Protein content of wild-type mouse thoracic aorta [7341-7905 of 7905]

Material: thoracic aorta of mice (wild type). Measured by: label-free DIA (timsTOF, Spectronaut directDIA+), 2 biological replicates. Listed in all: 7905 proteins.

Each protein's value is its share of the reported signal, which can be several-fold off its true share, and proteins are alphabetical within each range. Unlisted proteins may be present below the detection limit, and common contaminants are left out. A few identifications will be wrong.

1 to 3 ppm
4933434E20Rik (Protein C1orf43 homolog); Abcb1b (ATP-dependent translocase ABCB1); Abhd3 (Phospholipase ABHD3); Alas1 (5-aminolevulinate synthase, non-specific, mitochondrial); Alkbh7 (Alpha-ketoglutarate-dependent dioxygenase alkB homolog 7, mitochondrial); Alox15 (Polyunsaturated fatty acid lipoxygenase ALOX15); Ap5z1 (AP-5 complex subunit zeta-1); Aplf (Aprataxin and PNK-like factor); Arhgef15 (Rho guanine nucleotide exchange factor 15); Arl14ep (ARL14 effector protein); Arnt (Aryl hydrocarbon receptor nuclear translocator); Asb1 (Ankyrin repeat and SOCS box protein 1); Atad2 (ATPase family AAA domain-containing protein 2); Atg4a (Cysteine protease ATG4A).
Bltp3a (Bridge-like lipid transfer protein family member 3A); Bmp6 (Bone morphogenetic protein 6); Brk1 (Protein BRICK1); C3ar1 (C3a anaphylatoxin chemotactic receptor); Ccdc97 (Coiled-coil domain-containing protein 97); Cd209b (CD209 antigen-like protein B); Cd99l2 (CD99 antigen-like protein 2); Cdk5rap2 (CDK5 regulatory subunit-associated protein 2); Clca3a1 (Calcium-activated chloride channel regulator 3A-1); Clcn6 (H(+)/Cl(-) exchange transporter 6); Cop1 (E3 ubiquitin-protein ligase COP1); Crhr2 (Corticotropin-releasing factor receptor 2); Cry1 (Cryptochrome-1); Csnk1g1 (Casein kinase I isoform gamma-1).
Cystm1 (Cysteine-rich and transmembrane domain-containing protein 1); Dcaf13 (DDB1- and CUL4-associated factor 13); Dcun1d3 (DCN1-like protein 3); Ddb2 (DNA damage-binding protein 2); Ddx31 (ATP-dependent DNA helicase DDX31); Ddx55 (ATP-dependent RNA helicase DDX55); Depdc5 (GATOR1 complex protein DEPDC5); Dhps (Deoxyhypusine synthase); Dipk1a (Divergent protein kinase domain 1A); Dnaaf9 (Dynein axonemal assembly factor 9); Dnajc18 (DnaJ homolog subfamily C member 18); Dnmt3a (DNA (cytosine-5)-methyltransferase 3A); Dph2 (2-(3-amino-3-carboxypropyl)histidine synthase subunit 2); Dse (Dermatan-sulfate epimerase).
Dtx2 (Probable E3 ubiquitin-protein ligase DTX2); Dus2 (tRNA-dihydrouridine(20) synthase [NAD(P)+]-like); Eef1akmt1 (EEF1A lysine methyltransferase 1); Eif2ak4 (eIF-2-alpha kinase GCN2); Elac1 (Zinc phosphodiesterase ELAC protein 1); Emilin3 (EMILIN-3); Epx (Eosinophil peroxidase); Etfbkmt (Electron transfer flavoprotein beta subunit lysine methyltransferase); Fbxl15 (F-box/LRR-repeat protein 15); Fgfrl1 (Fibroblast growth factor receptor-like 1); Fhit (Bis(5'-adenosyl)-triphosphatase); Fhod3 (FH1/FH2 domain-containing protein 3); Fkrp (Ribitol 5-phosphate transferase FKRP); Fosl2 (Fos-related antigen 2).
Fpgs (Folylpolyglutamate synthase, mitochondrial); Frk (Tyrosine-protein kinase FRK); Garre1 (Granule associated Rac and RHOG effector 1); Ghr (Growth hormone receptor); Gm21970 (Interferon alpha/beta receptor 2); Gm49486 (Galectin); Gm5431 (Predicted gene 5431); Gmcl1 (Germ cell-less protein-like 1); Gmip (GEM-interacting protein); Gnb3 (Guanine nucleotide-binding protein G(I)/G(S)/G(T) subunit beta-3); Golm1 (Golgi membrane protein 1); Gpc3 (Glypican-3); Gprc5b (G-protein coupled receptor family C group 5 member B); H2-DMb1 (H2-M beta1).
Haghl (Hydroxyacylglutathione hydrolase-like protein); Herc1 (HECT-type E3 ubiquitin transferase); Hira (Protein HIRA); Hpgds (Hematopoietic prostaglandin D synthase); Hspb3 (Heat shock protein beta-3); Hypk (Huntingtin-interacting protein K); Ifih1 (Interferon-induced helicase C domain-containing protein 1); Ikbkg (NF-kappa-B essential modulator); Irak3 (Interleukin-1 receptor-associated kinase 3); Katnb1 (Katanin p80 WD40 repeat-containing subunit B1); Kbtbd2 (Kelch repeat and BTB domain-containing protein 2); Kcnd3 (A-type voltage-gated potassium channel KCND3); Kcnj5 (G protein-activated inward rectifier potassium channel 4); Kifc3 (Kinesin-like protein KIFC3).
Klhdc2 (Kelch domain-containing protein 2); Klhdc8b (Kelch domain-containing protein 8B); Laptm4a (Lysosomal-associated transmembrane protein 4A); Lpxn (Leupaxin); Lrrc41 (Leucine-rich repeat-containing protein 41); Magee1 (Melanoma-associated antigen E1); Mast2 (Microtubule-associated serine/threonine-protein kinase 2); Mbtps1 (Membrane-bound transcription factor site-1 protease); Mcc (Mutated in colorectal cancers); Mcm5 (DNA replication licensing factor MCM5); Med30 (Mediator of RNA polymerase II transcription subunit 30); Mfhas1 (Malignant fibrous histiocytoma-amplified sequence 1 homolog); Mphosph6 (M-phase phosphoprotein 6); Msi1 (RNA-binding protein Musashi homolog 1).
Msl1 (Male-specific lethal 1 homolog); Mtfmt (Methionyl-tRNA formyltransferase, mitochondrial); Mthfsl (5-formyltetrahydrofolate cyclo-ligase); Mtif3 (Translation initiation factor IF-3, mitochondrial); Myl6b (Myosin light chain 6B); Ndel1 (Nuclear distribution protein nudE-like 1); Ndrg4 (Protein NDRG4); Nubp1 (Cytosolic Fe-S cluster assembly factor NUBP1); Nudt6 (Nucleoside diphosphate-linked moiety X motif 6); Nup210 (Nuclear pore membrane glycoprotein 210); Omd (Osteomodulin); Osr1 (Protein odd-skipped-related 1); P3h2 (Prolyl 3-hydroxylase 2); Paqr9 (Membrane progesterone receptor epsilon).
Paxip1 (PAX-interacting protein 1); Pcdh1 (Protocadherin 1); Pcgf5 (Polycomb group RING finger protein 5); Pde3b (cGMP-inhibited 3',5'-cyclic phosphodiesterase 3B); Pde8a (High affinity cAMP-specific and IBMX-insensitive 3',5'-cyclic phosphodiesterase 8A); Pknox2 (Homeobox protein PKNOX2); Pla2g7 (Platelet-activating factor acetylhydrolase); Plekha3 (Pleckstrin homology domain-containing family A member 3); Polr2i (DNA-directed RNA polymerase II subunit RPB9); Polr3k (DNA-directed RNA polymerase III subunit RPC10); Pop5 (Ribonuclease P/MRP protein subunit POP5); Prorp (Mitochondrial ribonuclease P catalytic subunit); Ptpdc1 (Protein tyrosine phosphatase domain-containing protein 1); Ptpre (Receptor-type tyrosine-protein phosphatase epsilon).
Q8C5K5 (Uncharacterized protein CXorf38 homolog); Q91WD4 (UPF0415 protein C7orf25 homolog); Qpctl (Glutaminyl-peptide cyclotransferase-like protein); Rbm45 (RNA-binding protein 45); Rbp3 (Retinol-binding protein 3); Reep1 (Receptor expression-enhancing protein 1); Rfx5 (DNA-binding protein Rfx5); Rhpn2 (Rhophilin-2); Ric8b (Chaperone Ric-8B); Rnf41 (E3 ubiquitin-protein ligase NRDP1); Rnpc3 (RNA-binding region-containing protein 3); Rpp38 (Ribonuclease P protein subunit p38); Rpusd2 (Pseudouridylate synthase RPUSD2); Rrp7a (Ribosomal RNA-processing protein 7 homolog A).
Rsrc1 (Serine/Arginine-related protein 53); S100a14 (Protein S100-A14); S1pr2 (Sphingosine 1-phosphate receptor 2); Secisbp2l (Selenocysteine insertion sequence-binding protein 2-like); Senp1 (Sentrin-specific protease 1); Senp6 (Sentrin-specific protease 6); Setd2 (Histone-lysine N-methyltransferase SETD2); Sfswap (Splicing factor, suppressor of white-apricot homolog); Shprh (E3 ubiquitin-protein ligase SHPRH); Slamf1 (Signaling lymphocytic activation molecule); Slc17a7 (Vesicular glutamate transporter 1); Slc23a2 (Solute carrier family 23 member 2); Slc35c1 (GDP-fucose transporter 1); Smad9 (Mothers against decapentaplegic homolog 9).
Smtnl2 (Smoothelin-like protein 2); Sned1 (Sushi, nidogen and EGF-like domain-containing protein 1); Srgap3 (SLIT-ROBO Rho GTPase-activating protein 3); Syt15 (Synaptotagmin-15); Taf5l (TAF5-like RNA polymerase II p300/CBP-associated factor-associated factor 65 kDa subunit 5L); Tbc1d12 (TBC1 domain family member 12); Tdp1 (Tyrosyl-DNA phosphodiesterase 1); Timp1 (Metalloproteinase inhibitor 1); Tle4 (Transducin-like enhancer protein 4); Tle5 (TLE family member 5); Tmem176b (Transmembrane protein 176B); Tram2 (Translocating chain-associated membrane protein 2); Trmt61a (tRNA (adenine(58)-N(1))-methyltransferase catalytic subunit TRMT61A); Tsen2 (tRNA-splicing endonuclease subunit Sen2).
Ttc13 (Tetratricopeptide repeat domain 13); Ttc17 (Tetratricopeptide repeat protein 17); Tusc2 (Tumor suppressor candidate 2); Txndc16 (Thioredoxin domain-containing protein 16); Ubxn8 (UBX domain-containing protein 8); Uck2 (Uridine-cytidine kinase 2); Uros (Uroporphyrinogen-III synthase); Utp14a (U3 small nucleolar RNA-associated protein 14 homolog A); Vps72 (Vacuolar protein sorting-associated protein 72 homolog); Vstm4 (V-set and transmembrane domain-containing protein 4); Wdr19 (WD repeat-containing protein 19); Zbed3 (Zinc finger BED domain-containing protein 3); Zfand2b (AN1-type zinc finger protein 2B); Znf865 (Zinc finger protein 865).

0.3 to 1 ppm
A430005L14Rik (UPF0688 protein C1orf174 homolog); A4galt (Lactosylceramide 4-alpha-galactosyltransferase); Aar2 (Protein AAR2 homolog); Aatk (Serine/threonine-protein kinase LMTK1); Abca1 (Phospholipid-transporting ATPase ABCA1); Abca3 (Phospholipid-transporting ATPase ABCA3); Abitram (Protein Abitram); Abt1 (Activator of basal transcription 1); Adam22 (Disintegrin and metalloproteinase domain-containing protein 22); Adat2 (tRNA-specific adenosine deaminase 2); Adcy4 (Adenylate cyclase type 4); Adprm (Manganese-dependent ADP-ribose/CDP-alcohol diphosphatase); Afap1l2 (Actin filament-associated protein 1-like 2); Afmid (Kynurenine formamidase); Ager (Advanced glycosylation end product-specific receptor); Agmo (Alkylglycerol monooxygenase); Alkbh8 (tRNA (carboxymethyluridine(34)-5-O)-methyltransferase ALKBH8); Ankrd13d (Ankyrin repeat domain-containing protein 13D); Ap5m1 (AP-5 complex subunit mu-1); Arap2 (Arf-GAP with Rho-GAP domain, ANK repeat and PH domain-containing protein 2); Arap3 (Arf-GAP with Rho-GAP domain, ANK repeat and PH domain-containing protein 3); Arhgap30 (Rho GTPase-activating protein 30); Arhgap32 (Rho GTPase-activating protein 32); Arhgap42 (Rho GTPase-activating protein 42); Armcx2 (Armadillo repeat-containing X-linked protein 2); Asb3 (Ankyrin repeat and SOCS box protein 3); Asb8 (Ankyrin repeat and SOCS box protein 8); Atf7 (Cyclic AMP-dependent transcription factor ATF-7); B3GNT2 (N-acetyllactosaminide beta-1,3-N-acetylglucosaminyltransferase 2).
B4galt7 (Beta-1,4-galactosyltransferase 7); Bace1 (Beta-secretase 1); Baz2a (Bromodomain adjacent to zinc finger domain protein 2A); Bnip3l (BCL2/adenovirus E1B 19 kDa protein-interacting protein 3-like); Bpifb9a (Vomeromodulin); Btk (Tyrosine-protein kinase BTK); Btnl9 (Butyrophilin-like protein 9); C1qtnf9 (Complement C1q and tumor necrosis factor-related protein 9); Cbfb (Core-binding factor subunit beta); Cc2d2a (Coiled-coil and C2 domain-containing protein 2A); Ccdc149 (Coiled-coil domain containing 149); Ccdc91 (Coiled-coil domain-containing protein 91); Ccnd2 (G1/S-specific cyclin-D2); Cd40 (Tumor necrosis factor receptor superfamily member 5); Cda (Cytidine deaminase); Cdc42bpg (Serine/threonine-protein kinase MRCK gamma); Cdon (Cell adhesion molecule-related/down-regulated by oncogenes); Cep41 (Centrosomal protein of 41 kDa); Cep76 (Centrosomal protein of 76 kDa); Cers6 (Ceramide synthase 6); Ces1 (Liver carboxylesterase 1); Ces2e (Pyrethroid hydrolase Ces2e); Cfap36 (Cilia- and flagella-associated protein 36); Champ1 (Chromosome alignment-maintaining phosphoprotein 1); Chd1l (Chromodomain-helicase-DNA-binding protein 1-like); Chd6 (Chromodomain-helicase-DNA-binding protein 6); Chml (Rab proteins geranylgeranyltransferase component A 2); Chrac1 (Chromatin accessibility complex protein 1); Cldn11 (Claudin-11).
Clk4/Clk1 (Dual specificity protein kinase CLK4); Cmc1 (COX assembly mitochondrial protein homolog); Cntln (Centlein); Coa5 (Cytochrome c oxidase assembly factor 5); Commd9 (COMM domain-containing protein 9); Cope (Coatomer subunit epsilon); Cops7b (COP9 signalosome complex subunit 7b); Cpne6 (Copine-6); Cptp (Ceramide-1-phosphate transfer protein); Crhr1/Crhr2 (Corticotropin-releasing factor receptor 1); Crispld1 (Cysteine-rich secretory protein LCCL domain-containing 1); Cwc25 (Pre-mRNA-splicing factor CWC25 homolog); Cyp11a1 (Cholesterol side-chain cleavage enzyme, mitochondrial); Cyp4f13 (Cytochrome P450, family 4, subfamily f, polypeptide 13); Cyp4f17 (Cytochrome P450, family 4, subfamily f, polypeptide 17); Dagla (Diacylglycerol lipase-alpha); Dcx (Neuronal migration protein doublecortin); Ddx52 (Probable ATP-dependent RNA helicase DDX52); Dgkb (Diacylglycerol kinase beta); Dgkg (Diacylglycerol kinase gamma); Dnajc14 (DnaJ homolog subfamily C member 14); Dnmbp (Dynamin-binding protein); Dolk (Dolichol kinase); Dph6 (Diphthine--ammonia ligase); Dpp10 (Inactive dipeptidyl peptidase 10); Dtnbp1 (Dysbindin); Dync2i1 (Cytoplasmic dynein 2 intermediate chain 1); Eif2ak3 (Eukaryotic translation initiation factor 2-alpha kinase 3); Elf1 (ETS-related transcription factor Elf-1).
Elf2 (ETS-related transcription factor Elf-2); Ep300 (Histone acetyltransferase p300); Epha2 (Ephrin type-A receptor 2); Eral1 (GTPase Era, mitochondrial); Ero1b (ERO1-like protein beta); Etfrf1 (Electron transfer flavoprotein regulatory factor 1); Etnk1 (Ethanolamine kinase 1); Etv6 (Transcription factor ETV6); Exoc3l4 (Exocyst complex component 3-like protein 4); F8a1 (40-kDa huntingtin-associated protein); Fam20a (Pseudokinase FAM20A); Fam210b (Protein FAM210B, mitochondrial); Fbxo28 (F-box only protein 28); Folr1 (Folate receptor alpha); Foxj2 (Forkhead box protein J2); Fras1 (Extracellular matrix organizing protein FRAS1); Fsd2 (Fibronectin type III and SPRY domain-containing protein 2); Fuca2 (Plasma alpha-L-fucosidase); Fv1 (Friend virus susceptibility protein 1); Galc (Galactocerebrosidase); Galnt11 (Polypeptide N-acetylgalactosaminyltransferase 11); Gap43 (Neuromodulin); Gatad1 (GATA zinc finger domain-containing protein 1); Gdf6 (Growth/differentiation factor 6); Gemin4 (Gem (Nuclear organelle) associated protein 4); Gfap (Glial fibrillary acidic protein); Ggt7 (Glutathione hydrolase 7); Ggta1 (N-acetyllactosaminide alpha-1,3-galactosyltransferase); Glcci1 (Glucocorticoid-induced transcript 1 protein).
Gnptg (N-acetylglucosamine-1-phosphotransferase subunit gamma); Gprasp2 (G-protein coupled receptor-associated sorting protein 2); Gpsm2 (G-protein-signaling modulator 2); Gramd2b (GRAM domain-containing protein 2B); Grk3 (G protein-coupled receptor kinase 3); Gsta2 (Glutathione S-transferase A2); Gtf2h1 (General transcription factor IIH subunit 1); Haus6 (HAUS augmin-like complex, subunit 6); Hck (Tyrosine-protein kinase HCK); Hdac11 (Histone deacetylase 11); Helz2 (3'-5' exoribonuclease HELZ2); Hivep1 (Zinc finger protein 40); Homer2 (Homer protein homolog 2); Idi1 (Isopentenyl-diphosphate Delta-isomerase 1); Ifrd2 (Interferon-related developmental regulator 2); Ift88 (Intraflagellar transport protein 88 homolog); Igfbp2 (Insulin-like growth factor-binding protein 2); Ighv10-1 (Immunoglobulin heavy variable 10-1); Ighv13-2 (Immunoglobulin heavy variable 13-2); Igkv12-38 (Immunoglobulin kappa chain variable 12-38); Il10rb (Interleukin-10 receptor subunit beta); Il3ra (Interleukin-3 receptor subunit alpha); Inhbb (Inhibin beta B chain); Irs1 (Insulin receptor substrate 1); Isg20 (Interferon-stimulated gene 20 kDa protein); Jmjd1c (Probable JmjC domain-containing histone demethylation protein 2C); Jph1 (Junctophilin-1); Jun (Transcription factor Jun); Kat6a (Histone acetyltransferase KAT6A).
Kcnj11 (ATP-sensitive inward rectifier potassium channel 11); Kctd21 (BTB/POZ domain-containing protein KCTD21); Kctd9 (BTB/POZ domain-containing protein KCTD9); Khk (Ketohexokinase); Klhl13 (Kelch-like protein 13); Klhl15 (Kelch-like protein 15); Klhl20 (Kelch-like protein 20); Klhl5 (Kelch-like 5); Klhl7 (Kelch-like protein 7); Kmt5a (N-lysine methyltransferase KMT5A); Lats2 (Serine/threonine-protein kinase LATS2); Lcn11 (Lipocalin 11); Lgals4 (Galectin-4); Lipc (Hepatic triacylglycerol lipase); Lmtk2 (Serine/threonine-protein kinase LMTK2); Lnx2 (Ligand of Numb protein X 2); Lrp1b (Low-density lipoprotein receptor-related protein 1B); Lrp6 (Low-density lipoprotein receptor-related protein 6); Lrrc20 (Leucine-rich repeat-containing protein 20); Ltv1 (Protein LTV1 homolog); Lyrm4 (LYR motif-containing protein 4); Mag (Myelin-associated glycoprotein); Magi3 (Membrane-associated guanylate kinase, WW and PDZ domain-containing protein 3); Mapda (N6-Methyl-AMP deaminase); Mapkapk3 (MAP kinase-activated protein kinase 3); Mapkbp1 (Mitogen-activated protein kinase-binding protein 1); Mark4 (MAP/microtubule affinity-regulating kinase 4); Mettl17 (Ribosome assembly protein METTL17, mitochondrial); Mettl2 (tRNA N(3)-cytidine methyltransferase METTL2).
Mgat5 (Alpha-1,6-mannosylglycoprotein 6-beta-N-acetylglucosaminyltransferase A); Mif4gd (MIF4G domain-containing protein); Mogat1 (2-acylglycerol O-acyltransferase 1); Mphosph8 (M-phase phosphoprotein 8); Mpzl1 (Myelin protein zero-like 1); Mrpl53 (Large ribosomal subunit protein mL53); Mthfd2 (Bifunctional methylenetetrahydrofolate dehydrogenase/cyclohydrolase, mitochondrial); Mtmr14 (Phosphatidylinositol-3,5-bisphosphate 3-phosphatase MTMR14); Mup10 (Major urinary protein 10); Mup4 (Major urinary protein 4); Mylk4 (Myosin light chain kinase family, member 4); Myo5b (Unconventional myosin-Vb); Naa38 (N-alpha-acetyltransferase 38, NatC auxiliary subunit); Nadsyn1 (Glutamine-dependent NAD(+) synthetase); Napb (Beta-soluble NSF attachment protein); Nbeal2 (Neurobeachin-like protein 2); Ncapd2 (Condensin complex subunit 1); Ncf4 (Neutrophil cytosol factor 4); Ncs1 (Neuronal calcium sensor 1); Ndor1 (NADPH-dependent diflavin oxidoreductase 1); Nemp2 (Nuclear envelope integral membrane protein 2); Nfasc (Neurofascin); Nfatc3 (Nuclear factor of activated T-cells, cytoplasmic 3); Nfu1 (NFU1 iron-sulfur cluster scaffold homolog, mitochondrial); Nipa1 (Magnesium transporter NIPA1); Nkrf (NF-kappa-B-repressing factor); Nlgn2 (Neuroligin-2); Nol3 (Nucleolar protein 3); Notch1 (Neurogenic locus notch homolog protein 1).
Nova2 (RNA-binding protein Nova-2); Nphp3 (Nephrocystin-3); Nprl3 (GATOR1 complex protein NPRL3); Nr1h2 (Oxysterols receptor LXR-beta); Nr2c2ap (Nuclear receptor 2C2-associated protein); Nrp2 (Neuropilin-2); Nsmce4a (Non-structural maintenance of chromosomes element 4); Nsun4 (5-cytosine rRNA methyltransferase NSUN4); Nthl1 (Endonuclease III-like protein 1); Ntrk2 (BDNF/NT-3 growth factors receptor); Nynrin (Protein NYNRIN); Oas1a (2'-5'-oligoadenylate synthase 1A); Ovca2 (Esterase OVCA2); Pappa (Pappalysin-1); Pbx3 (Pre-B-cell leukemia transcription factor 3); Pcdhb12 (Protocadherin beta 12); Pcdhb22 (Protocadherin beta 22); Pcdhga7 (Protocadherin gamma subfamily A, 7); Pcdhgb6 (Protocadherin gamma B6); Pdzd2 (PDZ domain-containing protein 2); Peli1 (E3 ubiquitin-protein ligase pellino homolog 1); Pex13 (Peroxisomal membrane protein PEX13); Phc3 (Polyhomeotic-like protein 3); Phospho2 (Pyridoxal phosphate phosphatase PHOSPHO2); Pik3c2b (Phosphatidylinositol-4-phosphate 3-kinase catalytic subunit type 2 beta); Pkp3 (Plakophilin-3); Pla1a (Phospholipase A1 member A); Plekhm1 (Pleckstrin homology domain-containing family M member 1); Plpp6 (Polyisoprenoid diphosphate/phosphate phosphohydrolase PLPP6).
Pnpla7 (Patatin-like phospholipase domain-containing protein 7); Poc1a (POC1 centriolar protein homolog A); Poc1b (POC1 centriolar protein homolog B); Polk (DNA polymerase kappa); Polr1b (DNA-directed RNA polymerase I subunit RPA2); Polr1e (DNA-directed RNA polymerase I subunit RPA49); Pomt2 (Protein O-mannosyl-transferase 2); Ppcdc (Phosphopantothenoylcysteine decarboxylase); Ppp2r3d (Serine/threonine-protein phosphatase 2A regulatory subunit B'' subunit delta); Ppp4r3b (Serine/threonine-protein phosphatase 4 regulatory subunit 3B); Prcc (Papillary Renal Cell carcinoma (Translocation-associated)); Prdm10 (PR domain zinc finger protein 10); Prkar1b (cAMP-dependent protein kinase type I-beta regulatory subunit); Prkce (Protein kinase C epsilon type); Ptcd1 (Pentatricopeptide repeat-containing protein 1, mitochondrial); Ptgds (Prostaglandin-H2 D-isomerase); Ptpn13 (Tyrosine-protein phosphatase non-receptor type 13); Ptrh1 (Probable peptidyl-tRNA hydrolase); Pus10 (tRNA pseudouridine synthase Pus10); Pycard (Apoptosis-associated speck-like protein containing a CARD); Pyhin1 (Pyrin and HIN domain-containing protein 1); Q0VG49 (Uncharacterized protein C15orf61 homolog); Q3TQI7 (Splicing factor C9orf78 homolog); Q8WUR0 (Protein C19orf12 homolog); Q9CRC3 (UPF0235 protein C15orf40 homolog); Rab11fip2 (Rab11 family-interacting protein 2); Rab30 (RAB30, member RAS oncogene family); Rab39b (Ras-related protein Rab-39B); Rab40c (Ras-related protein Rab-40C).
Radil (Ras-associating and dilute domain-containing protein); Rarg (Retinoic acid receptor gamma); Rbm33 (RNA-binding protein 33); Reep6 (Receptor expression-enhancing protein 6); Rgl3 (Ral guanine nucleotide dissociation stimulator-like 3); Rnf130 (E3 ubiquitin-protein ligase RNF130); Rnf139 (E3 ubiquitin-protein ligase RNF139); Rnf216 (E3 ubiquitin-protein ligase RNF216); Rnf25 (E3 ubiquitin-protein ligase RNF25); Rnft1 (E3 ubiquitin-protein ligase RNFT1); rp9 (Retinitis pigmentosa 9 protein homolog); Rpe (Ribulose-phosphate 3-epimerase); Rprd1a (Regulation of nuclear pre-mRNA domain-containing protein 1A); Rpusd4 (Pseudouridylate synthase RPUSD4, mitochondrial); Rsbn1 (Lysine-specific demethylase 9); Rsrp1 (Arginine/serine-rich protein 1); Rtkn (Rhotekin); Rtl8b (CAAX box 1 homolog A (Human)); Saal1 (Protein SAAL1); Samd4b (Sterile alpha motif domain containing 4B); Scgn (Secretagogin); Selenbp2 (Methanethiol oxidase); Sema4a (Semaphorin-4A); Septin3 (Neuronal-specific septin-3); Serpinb5 (Serpin B5); Sgk3 (Serine/threonine-protein kinase Sgk3); Shtn1 (Shootin-1); Sigirr (Single Ig IL-1-related receptor); Sirt6 (NAD-dependent protein deacylase sirtuin-6).
Slc16a11 (Monocarboxylate transporter 11); Slc25a14 (Brain mitochondrial carrier protein 1); Slc26a2 (Sulfate transporter); Slc28a2 (Sodium/nucleoside cotransporter 2); Slc39a10 (Zinc transporter ZIP10); Slc7a1 (High affinity cationic amino acid transporter 1); Smarcad1 (SWI/SNF-related matrix-associated actin-dependent regulator of chromatin subfamily A containing DEAD/H box 1); Smcr8 (Guanine nucleotide exchange protein SMCR8); Snx24 (Sorting nexin-24); Snx8 (Sorting nexin-8); Sp2 (Transcription factor Sp2); Spire1 (Protein spire homolog 1); Sqle (Squalene monooxygenase); St3gal5 (Lactosylceramide alpha-2,3-sialyltransferase); St3gal6 (Type 2 lactosamine alpha-2,3-sialyltransferase); Stradb (STE20-related kinase adapter protein beta); Styxl2 (Serine/threonine/tyrosine-interacting-like protein 2); Sv2a (Synaptic vesicle glycoprotein 2A); Syap1 (Synapse-associated protein 1); Synrg (Synergin gamma); Taf9b/Taf9 (Transcription initiation factor TFIID subunit 9B); Tagln3 (Transgelin-3); Tbc1d22b (TBC1 domain family, member 22B); Tcf20 (Transcription factor 20); Tcf4 (Transcription factor 4); Thap12 (52 kDa repressor of the inhibitor of the protein kinase); Thtpa (Thiamine-triphosphatase); Tmem106a (Transmembrane protein 106A); Tmem53 (Transmembrane protein 53).
Trim27 (Zinc finger protein RFP); Trim29 (Tripartite motif-containing protein 29); Trim35 (E3 ubiquitin-protein ligase TRIM35); Trim54 (Tripartite motif-containing protein 54); Trim7 (RING-type E3 ubiquitin transferase); Trps1 (Zinc finger transcription factor Trps1); Tsc1 (Hamartin); Tsku (Tsukushi); Tspan15 (Tetraspanin-15); Ttc12 (Tetratricopeptide repeat protein 12); Ttc3 (E3 ubiquitin-protein ligase TTC3); Ttyh3 (Protein tweety homolog 3); Ube3b (Ubiquitin-protein ligase E3B); Uimc1 (BRCA1-A complex subunit RAP80); Ulk1 (Serine/threonine-protein kinase ULK1); Ulk3 (Serine/threonine-protein kinase ULK3); Unc5b (Netrin receptor UNC5B); Urb1 (Nucleolar pre-ribosomal-associated protein 1); Urb2 (URB2 ribosome biogenesis 2 homolog (S. cerevisiae)); Usf2 (Upstream stimulatory factor 2); Usp2 (Ubiquitin carboxyl-terminal hydrolase 2); Usp40 (Ubiquitin carboxyl-terminal hydrolase 40); Usp53 (Ubiquitin carboxyl-terminal hydrolase 53); Uts2r (Urotensin-2 receptor); Vsig4 (V-set and immunoglobulin domain containing 4); Wac (WW domain-containing adapter protein with coiled-coil); Wdr89 (WD repeat-containing protein 89); Zbtb1 (Zinc finger and BTB domain-containing protein 1); Zdhhc4 (Palmitoyltransferase ZDHHC4).
Zgpat (Zinc finger CCCH-type with G patch domain-containing protein); Znf146 (Zinc finger protein OZF); Znf219 (Zinc finger protein 219); Znf451 (E3 SUMO-protein ligase ZNF451); Znf516 (Zinc finger protein 516); Zng1 (Zinc-regulated GTPase metalloprotein activator 1).

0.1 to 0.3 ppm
Adgrl1 (Adhesion G protein-coupled receptor L1); Als2cl (ALS2 C-terminal-like protein); Arhgap25 (Rho GTPase-activating protein 25); Bola2 (BolA-like protein 2); Btnl10 (Butyrophilin-like protein 10); Chil3 (Chitinase-like protein 3); Creb5 (Cyclic AMP-responsive element-binding protein 5); Dhx34 (Probable ATP-dependent RNA helicase DHX34); Dnm3 (Dynamin-3); Glrx5 (Glutaredoxin-related protein 5, mitochondrial); Gm8978 (Lipase); Gsdme (Gasdermin-E); Hint2 (Adenosine 5'-monophosphoramidase HINT2); Itpkc (Inositol-trisphosphate 3-kinase C); Lepr (Leptin receptor); Lrrc32 (Transforming growth factor beta activator LRRC32); Mtg2 (Mitochondrial ribosome-associated GTPase 2); Neurl2 (Neuralized-like protein 2); Otub2 (Ubiquitin thioesterase OTUB2); Pex26 (Peroxisome assembly protein 26); Pick1 (PRKCA-binding protein); Pipox (Peroxisomal sarcosine oxidase); Smc4 (Structural maintenance of chromosomes protein 4); Tada2b (Transcriptional adaptor 2B); Tbc1d8 (TBC1 domain family member 8); Tfb2m (Dimethyladenosine transferase 2, mitochondrial).

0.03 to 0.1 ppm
Ddhd1 (Phospholipase DDHD1); Dipk1b (Divergent protein kinase domain 1B); Lin54 (Protein lin-54 homolog).